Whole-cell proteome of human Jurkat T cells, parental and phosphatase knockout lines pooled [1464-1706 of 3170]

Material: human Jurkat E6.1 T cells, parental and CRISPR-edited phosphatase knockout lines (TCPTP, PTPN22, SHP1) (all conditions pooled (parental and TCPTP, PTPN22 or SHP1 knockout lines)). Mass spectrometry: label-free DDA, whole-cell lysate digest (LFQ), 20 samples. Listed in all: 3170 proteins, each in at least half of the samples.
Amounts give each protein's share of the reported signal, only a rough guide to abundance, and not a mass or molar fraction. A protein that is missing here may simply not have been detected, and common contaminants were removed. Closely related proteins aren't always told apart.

| Gene | Description | Abundance (ppm) | Detected in |
| --- | --- | --- | --- |
| NUP205 | Nuclear pore complex protein Nup205 | 110 | 20/20 |
| UBR4 | E3 ubiquitin-protein ligase UBR4 | 110 | 20/20 |
| PPP5C | Serine/threonine-protein phosphatase 5 | 110 | 20/20 |
| RNF114 | E3 ubiquitin-protein ligase RNF114 | 110 | 20/20 |
| ARL3 | ADP-ribosylation factor-like protein 3 | 110 | 20/20 |
| ABCF1 | ATP-binding cassette sub-family F member 1 | 110 | 20/20 |
| WDR3 | WD repeat-containing protein 3 | 110 | 20/20 |
| TRIP13 | Pachytene checkpoint protein 2 homolog | 110 | 20/20 |
| PDS5A | Sister chromatid cohesion protein PDS5 homolog A | 110 | 20/20 |
| SLC1A5 | Neutral amino acid transporter B(0) | 110 | 20/20 |
| ARID1A | AT-rich interactive domain-containing protein 1A | 110 | 20/20 |
| SSU72 | RNA polymerase II subunit A C-terminal domain phosphatase SSU72 | 110 | 20/20 |
| SART1 | U4/U6.U5 tri-snRNP-associated protein 1 | 110 | 20/20 |
| VAMP3 | Vesicle-associated membrane protein 3 | 110 | 19/20 |
| PLRG1 | Pleiotropic regulator 1 | 110 | 20/20 |
| ZC3H15 | Zinc finger CCCH domain-containing protein 15 | 110 | 20/20 |
| LYAR | Cell growth-regulating nucleolar protein | 110 | 20/20 |
| GAR1 | H/ACA ribonucleoprotein complex subunit 1 | 110 | 20/20 |
| NUDCD1 | NudC domain-containing protein 1 | 110 | 20/20 |
| SUMF2 | Inactive C-alpha-formylglycine-generating enzyme 2 | 110 | 20/20 |
| TBL1XR1 | F-box-like/WD repeat-containing protein TBL1XR1 | 110 | 20/20 |
| RAB35 | Ras-related protein Rab-35 | 110 | 20/20 |
| SEPHS1 | Selenide, water dikinase 1 | 110 | 20/20 |
| EIF2A | Eukaryotic translation initiation factor 2A | 110 | 20/20 |
| CETN2 | Centrin-2 | 110 | 20/20 |
| TOP2B | DNA topoisomerase 2-beta | 110 | 20/20 |
| GLRX | Glutaredoxin-1 | 110 | 20/20 |
| ADI1 | Acireductone dioxygenase | 110 | 20/20 |
| USP11 | Ubiquitin carboxyl-terminal hydrolase 11 | 110 | 20/20 |
| PRPF31 | U4/U6 small nuclear ribonucleoprotein Prp31 | 110 | 20/20 |
| TOMM34 | Mitochondrial import receptor subunit TOM34 | 110 | 20/20 |
| SMC3 | Structural maintenance of chromosomes protein 3 | 110 | 20/20 |
| NT5DC1 | 5'-nucleotidase domain-containing protein 1 | 110 | 20/20 |
| HSPBP1 | Hsp70-binding protein 1 | 110 | 20/20 |
| AQR | RNA helicase aquarius | 110 | 20/20 |
| PDCL3 | Phosducin-like protein 3 | 100 | 20/20 |
| RFC3 | Replication factor C subunit 3 | 100 | 20/20 |
| THOC1 | THO complex subunit 1 | 100 | 20/20 |
| SLC7A5 | Large neutral amino acids transporter small subunit 1 | 100 | 20/20 |
| SARS2 | Serine--tRNA ligase, mitochondrial | 100 | 20/20 |
| AP2A1 | AP-2 complex subunit alpha-1 | 100 | 20/20 |
| FIP1L1 | Pre-mRNA 3'-end-processing factor FIP1 | 100 | 20/20 |
| GNL3 | Guanine nucleotide-binding protein-like 3 | 100 | 20/20 |
| PRKAB1 | 5'-AMP-activated protein kinase subunit beta-1 | 100 | 20/20 |
| OCIAD1 | OCIA domain-containing protein 1 | 100 | 20/20 |
| RAB8B | Ras-related protein Rab-8B | 100 | 20/20 |
| RANBP3 | Ran-binding protein 3 | 100 | 20/20 |
| TIMM9 | Mitochondrial import inner membrane translocase subunit Tim9 | 100 | 18/20 |
| MBD3 | Methyl-CpG-binding domain protein 3 | 100 | 20/20 |
| PES1 | Pescadillo homolog | 100 | 20/20 |
| COPS7B | COP9 signalosome complex subunit 7b | 100 | 20/20 |
| UCHL5 | Ubiquitin carboxyl-terminal hydrolase isozyme L5 | 100 | 20/20 |
| CUL4A | Cullin-4A | 100 | 20/20 |
| PRKAG1 | 5'-AMP-activated protein kinase subunit gamma-1 | 100 | 20/20 |
| AHCYL1 | S-adenosylhomocysteine hydrolase-like protein 1 | 100 | 20/20 |
| UBE2M | NEDD8-conjugating enzyme Ubc12 | 100 | 20/20 |
| LYRM7 | Complex III assembly factor LYRM7 | 100 | 20/20 |
| GORASP2 | Golgi reassembly-stacking protein 2 | 100 | 20/20 |
| CRLF3 | Cytokine receptor-like factor 3 | 100 | 20/20 |
| HIRIP3 | HIRA-interacting protein 3 | 100 | 20/20 |
| PPIL4 | Peptidyl-prolyl cis-trans isomerase-like 4 | 100 | 20/20 |
| BCL11B | B-cell lymphoma/leukemia 11B | 100 | 20/20 |
| POLR2A | DNA-directed RNA polymerase II subunit RPB1 | 100 | 20/20 |
| LSM1 | U6 snRNA-associated Sm-like protein LSm1 | 100 | 20/20 |
| CISD1 | CDGSH iron-sulfur domain-containing protein 1 | 100 | 20/20 |
| THEMIS | Protein THEMIS | 100 | 20/20 |
| GNPNAT1 | Glucosamine 6-phosphate N-acetyltransferase | 100 | 20/20 |
| AAMP | Angio-associated migratory cell protein | 100 | 20/20 |
| POLR1C | DNA-directed RNA polymerases I and III subunit RPAC1 | 100 | 20/20 |
| POLR2B | DNA-directed RNA polymerase II subunit RPB2 | 100 | 20/20 |
| AKAP8L | A-kinase anchor protein 8-like | 100 | 20/20 |
| DRAP1 | Dr1-associated corepressor | 100 | 20/20 |
| APBB1IP | Amyloid beta A4 precursor protein-binding family B member 1-interacting protein | 100 | 20/20 |
| GNAI3 | Guanine nucleotide-binding protein G(i) subunit alpha-3 | 100 | 20/20 |
| NOL7 | U3 small nucleolar RNA-associated protein NOL7 | 100 | 20/20 |
| POLR2C | DNA-directed RNA polymerase II subunit RPB3 | 100 | 20/20 |
| CCDC86 | Coiled-coil domain-containing protein 86 | 100 | 20/20 |
| HSPA4L | Heat shock 70 kDa protein 4L | 100 | 20/20 |
| CLPTM1L | Lipid scramblase CLPTM1L | 100 | 20/20 |
| SOAT1 | Sterol O-acyltransferase 1 | 99 | 20/20 |
| ARF6 | ADP-ribosylation factor 6 | 99 | 20/20 |
| PFKL | ATP-dependent 6-phosphofructokinase, liver type | 99 | 20/20 |
| TBCE | Tubulin-specific chaperone E | 99 | 20/20 |
| IARS2 | Isoleucine--tRNA ligase, mitochondrial | 99 | 20/20 |
| MARCKSL1 | MARCKS-related protein | 99 | 20/20 |
| WDR43 | WD repeat-containing protein 43 | 99 | 20/20 |
| ERO1A | ERO1-like protein alpha | 99 | 20/20 |
| PRKACB | cAMP-dependent protein kinase catalytic subunit beta | 99 | 20/20 |
| BRIX1 | Ribosome biogenesis protein BRX1 homolog | 99 | 20/20 |
| ZPR1 | Zinc finger protein ZPR1 | 99 | 20/20 |
| SMNDC1 | Survival of motor neuron-related-splicing factor 30 | 98 | 20/20 |
| USP7 | Ubiquitin carboxyl-terminal hydrolase 7 | 98 | 20/20 |
| NUP58 | Nucleoporin p58/p45 | 98 | 20/20 |
| SATB1 | DNA-binding protein SATB1 | 98 | 20/20 |
| CASP8 | Caspase-8 | 98 | 20/20 |
| NCOA5 | Nuclear receptor coactivator 5 | 98 | 20/20 |
| ABI1 | Abl interactor 1 | 98 | 20/20 |
| APPL1 | DCC-interacting protein 13-alpha | 97 | 20/20 |
| ZC3HAV1L | Zinc finger CCCH-type antiviral protein 1-like | 97 | 20/20 |
| GBE1 | 1,4-alpha-glucan-branching enzyme | 97 | 20/20 |
| RABEPK | Rab9 effector protein with kelch motifs | 97 | 18/20 |
| ABCD3 | ATP-binding cassette sub-family D member 3 | 97 | 20/20 |
| ABHD10 | Palmitoyl-protein thioesterase ABHD10, mitochondrial | 97 | 20/20 |
| M6PR | Cation-dependent mannose-6-phosphate receptor | 97 | 20/20 |
| MAD2L1 | Mitotic spindle assembly checkpoint protein MAD2A | 97 | 20/20 |
| ELAC2 | Zinc phosphodiesterase ELAC protein 2 | 97 | 20/20 |
| GNAQ | Guanine nucleotide-binding protein G(q) subunit alpha | 96 | 20/20 |
| ARPC1A | Actin-related protein 2/3 complex subunit 1A | 96 | 20/20 |
| TIMM8B | Mitochondrial import inner membrane translocase subunit Tim8 B | 96 | 17/20 |
| PTPN11 | Tyrosine-protein phosphatase non-receptor type 11 | 96 | 20/20 |
| CPSF7 | Cleavage and polyadenylation specificity factor subunit 7 | 96 | 20/20 |
| CYC1 | Cytochrome c1, heme protein, mitochondrial | 96 | 20/20 |
| SMARCD2 | SWI/SNF-related matrix-associated actin-dependent regulator of chromatin subfamily D member 2 | 96 | 20/20 |
| TSG101 | Tumor susceptibility gene 101 protein | 96 | 20/20 |
| NUP98 | Nuclear pore complex protein Nup98-Nup96 | 96 | 20/20 |
| MOGS | Mannosyl-oligosaccharide glucosidase | 96 | 20/20 |
| CAMK4 | Calcium/calmodulin-dependent protein kinase type IV | 95 | 20/20 |
| RNF20 | E3 ubiquitin-protein ligase BRE1A | 95 | 20/20 |
| DECR1 | 2,4-dienoyl-CoA reductase [(3E)-enoyl-CoA-producing], mitochondrial | 95 | 20/20 |
| TLE3 | Transducin-like enhancer protein 3 | 95 | 20/20 |
| PQBP1 | Polyglutamine-binding protein 1 | 95 | 20/20 |
| HEXB | Beta-hexosaminidase subunit beta | 95 | 20/20 |
| CNPY3 | Protein canopy homolog 3 | 95 | 20/20 |
| GATAD2A | Transcriptional repressor p66-alpha | 95 | 20/20 |
| QTRT1 | Queuine tRNA-ribosyltransferase catalytic subunit 1 | 94 | 20/20 |
| HUWE1 | E3 ubiquitin-protein ligase HUWE1 | 94 | 20/20 |
| PNKP | Bifunctional polynucleotide phosphatase/kinase | 94 | 16/20 |
| DCPS | m7GpppX diphosphatase | 94 | 20/20 |
| RBM10 | RNA-binding protein 10 | 94 | 20/20 |
| TRAF3IP3 | TRAF3-interacting JNK-activating modulator | 94 | 20/20 |
| TBL3 | Transducin beta-like protein 3 | 94 | 20/20 |
| EXOSC4 | Exosome complex component RRP41 | 94 | 20/20 |
| SNX1 | Sorting nexin-1 | 94 | 20/20 |
| PWP1 | Periodic tryptophan protein 1 homolog | 94 | 20/20 |
| RALA/RALB | Ras-related protein Ral-A | 93 | 20/20 |
| ISG15 | Ubiquitin-like protein ISG15 | 93 | 10/20 |
| NAGK | N-acetyl-D-glucosamine kinase | 93 | 20/20 |
| NUP155 | Nuclear pore complex protein Nup155 | 93 | 20/20 |
| THOC7 | THO complex subunit 7 | 93 | 20/20 |
| CNBP | CCHC-type zinc finger nucleic acid binding protein | 93 | 19/20 |
| RBX1 | E3 ubiquitin-protein ligase RBX1 | 93 | 20/20 |
| NPC2 | NPC intracellular cholesterol transporter 2 | 93 | 20/20 |
| GCLM | Glutamate--cysteine ligase regulatory subunit | 93 | 20/20 |
| DNM1L | Dynamin-1-like protein | 93 | 20/20 |
| COPS6 | COP9 signalosome complex subunit 6 | 93 | 20/20 |
| NUP160 | Nuclear pore complex protein Nup160 | 93 | 20/20 |
| DDI2 | Protein DDI1 homolog 2 | 93 | 19/20 |
| GTF2I | General transcription factor II-I | 92 | 20/20 |
| ITGB2 | Integrin beta-2 | 92 | 20/20 |
| CD2BP2 | CD2 antigen cytoplasmic tail-binding protein 2 | 92 | 20/20 |
| MAP4K4 | Mitogen-activated protein kinase kinase kinase kinase 4 | 92 | 20/20 |
| CPSF2 | Cleavage and polyadenylation specificity factor subunit 2 | 92 | 20/20 |
| COMMD3 | COMM domain-containing protein 3 | 92 | 20/20 |
| AP1M1 | AP-1 complex subunit mu-1 | 92 | 20/20 |
| PEF1 | Peflin | 91 | 20/20 |
| SLTM | SAFB-like transcription modulator | 91 | 20/20 |
| CHID1 | Chitinase domain-containing protein 1 | 91 | 20/20 |
| IGF2R | Cation-independent mannose-6-phosphate receptor | 91 | 20/20 |
| BCL7A | B-cell CLL/lymphoma 7 protein family member A | 91 | 20/20 |
| HBS1L | HBS1-like protein | 91 | 20/20 |
| UNC13D | Protein unc-13 homolog D | 91 | 20/20 |
| YLPM1 | YLP motif-containing protein 1 | 91 | 20/20 |
| GNL1 | Guanine nucleotide-binding protein-like 1 | 91 | 20/20 |
| AP1B1 | AP-1 complex subunit beta-1 | 91 | 20/20 |
| CRNKL1 | Crooked neck-like protein 1 | 91 | 20/20 |
| CNP | 2',3'-cyclic-nucleotide 3'-phosphodiesterase | 91 | 20/20 |
| TXLNA | Alpha-taxilin | 91 | 20/20 |
| RRP12 | RRP12-like protein | 91 | 20/20 |
| ACAP1 | Arf-GAP with coiled-coil, ANK repeat and PH domain-containing protein 1 | 90 | 20/20 |
| SUPT4H1 | Transcription elongation factor SPT4 | 90 | 19/20 |
| RAB5A | Ras-related protein Rab-5A | 90 | 20/20 |
| CUL1 | Cullin-1 | 90 | 20/20 |
| VPS4A | Vacuolar protein sorting-associated protein 4A | 90 | 20/20 |
| DHFR | Dihydrofolate reductase | 90 | 19/20 |
| PPP6R3 | Serine/threonine-protein phosphatase 6 regulatory subunit 3 | 90 | 20/20 |
| CPT1A | Carnitine O-palmitoyltransferase 1, liver isoform | 90 | 20/20 |
| OSBP | Oxysterol-binding protein 1 | 90 | 20/20 |
| DAP3 | Small ribosomal subunit protein mS29 | 90 | 20/20 |
| NAPG | Gamma-soluble NSF attachment protein | 90 | 20/20 |
| FAM50A | Protein FAM50A | 90 | 20/20 |
| DNAJA3 | DnaJ homolog subfamily A member 3, mitochondrial | 89 | 20/20 |
| EPB41 | Protein 4.1 | 89 | 20/20 |
| POLR2E | DNA-directed RNA polymerases I, II, and III subunit RPABC1 | 89 | 20/20 |
| MCRIP1 | Mapk-regulated corepressor-interacting protein 1 | 89 | 20/20 |
| NDUFS1 | NADH-ubiquinone oxidoreductase 75 kDa subunit, mitochondrial | 89 | 20/20 |
| KLC1 | Kinesin light chain 1 | 89 | 20/20 |
| PACSIN2 | Protein kinase C and casein kinase substrate in neurons protein 2 | 89 | 20/20 |
| TPP1 | Tripeptidyl-peptidase 1 | 89 | 20/20 |
| BST2 | Bone marrow stromal antigen 2 | 89 | 20/20 |
| SHMT1 | Serine hydroxymethyltransferase, cytosolic | 89 | 20/20 |
| NIF3L1 | NIF3-like protein 1 | 89 | 20/20 |
| NUP85 | Nuclear pore complex protein Nup85 | 89 | 20/20 |
| SEC23B | Protein transport protein Sec23B | 89 | 20/20 |
| UBE3A | Ubiquitin-protein ligase E3A | 89 | 20/20 |
| GTPBP4 | GTP-binding protein 4 | 89 | 20/20 |
| PREB | Guanine nucleotide-exchange factor SEC12 | 88 | 20/20 |
| PYGB | Glycogen phosphorylase, brain form | 88 | 20/20 |
| NRDC | Nardilysin | 88 | 20/20 |
| ZNRD2 | Protein ZNRD2 | 88 | 19/20 |
| NENF | Neudesin | 88 | 20/20 |
| RBM42 | RNA-binding protein 42 | 88 | 20/20 |
| TRAT1 | T-cell receptor-associated transmembrane adapter 1 | 88 | 20/20 |
| POMP | Proteasome maturation protein | 88 | 16/20 |
| PPP4C | Serine/threonine-protein phosphatase 4 catalytic subunit | 88 | 20/20 |
| IK | Protein Red | 88 | 20/20 |
| DYNC1I2 | Cytoplasmic dynein 1 intermediate chain 2 | 88 | 20/20 |
| PRPF4 | U4/U6 small nuclear ribonucleoprotein Prp4 | 88 | 20/20 |
| POLDIP2 | Polymerase delta-interacting protein 2 | 88 | 20/20 |
| CWC15 | Spliceosome-associated protein CWC15 homolog | 88 | 20/20 |
| ZC3H11A | Zinc finger CCCH domain-containing protein 11A | 88 | 20/20 |
| ACAA1 | 3-ketoacyl-CoA thiolase, peroxisomal | 88 | 20/20 |
| RPE | Ribulose-phosphate 3-epimerase | 87 | 20/20 |
| DCXR | L-xylulose reductase | 87 | 20/20 |
| TRMT6 | tRNA (adenine(58)-N(1))-methyltransferase non-catalytic subunit TRM6 | 87 | 20/20 |
| PAF1 | RNA polymerase II-associated factor 1 homolog | 87 | 20/20 |
| PWP2 | Periodic tryptophan protein 2 homolog | 87 | 20/20 |
| VPS16 | Vacuolar protein sorting-associated protein 16 homolog | 87 | 12/20 |
| DYNC1LI1 | Cytoplasmic dynein 1 light intermediate chain 1 | 87 | 20/20 |
| MRFAP1 | MORF4 family-associated protein 1 | 87 | 20/20 |
| KIF2A | Kinesin-like protein KIF2A | 87 | 20/20 |
| HSPA14 | Heat shock 70 kDa protein 14 | 87 | 20/20 |
| MLLT11 | Protein AF1q | 87 | 20/20 |
| NIPSNAP2 | Protein NipSnap homolog 2 | 87 | 20/20 |
| MAP1A | Microtubule-associated protein 1A | 87 | 20/20 |
| ATP6V1F | V-type proton ATPase subunit F | 87 | 19/20 |
| SUPT6H | Transcription elongation factor SPT6 | 87 | 20/20 |
| BRI3BP | BRI3-binding protein | 86 | 20/20 |
| NDUFA10 | NADH dehydrogenase [ubiquinone] 1 alpha subcomplex subunit 10, mitochondrial | 86 | 20/20 |
| PMVK | Phosphomevalonate kinase | 86 | 20/20 |
| ITGA4 | Integrin alpha-4 | 86 | 20/20 |
| IRF2BP2 | Interferon regulatory factor 2-binding protein 2 | 86 | 20/20 |
| GLG1 | Golgi apparatus protein 1 | 85 | 20/20 |
| MAP4 | Microtubule-associated protein 4 | 85 | 20/20 |
| LYPLA1 | Acyl-protein thioesterase 1 | 85 | 20/20 |
| TTC4 | Tetratricopeptide repeat protein 4 | 85 | 20/20 |
| HK1 | Hexokinase-1 | 85 | 20/20 |
| PTPN6 | Tyrosine-protein phosphatase non-receptor type 6 | 85 | 16/20 |
| ECHDC1 | Ethylmalonyl-CoA decarboxylase | 85 | 20/20 |
| LCP2 | Lymphocyte cytosolic protein 2 | 85 | 20/20 |
| GIMAP4 | GTPase IMAP family member 4 | 85 | 20/20 |
| SUCLG1 | Succinate--CoA ligase [ADP/GDP-forming] subunit alpha, mitochondrial | 85 | 20/20 |
| NDUFS3 | NADH dehydrogenase [ubiquinone] iron-sulfur protein 3, mitochondrial | 85 | 20/20 |
| RRS1 | Ribosome biogenesis regulatory protein homolog | 85 | 20/20 |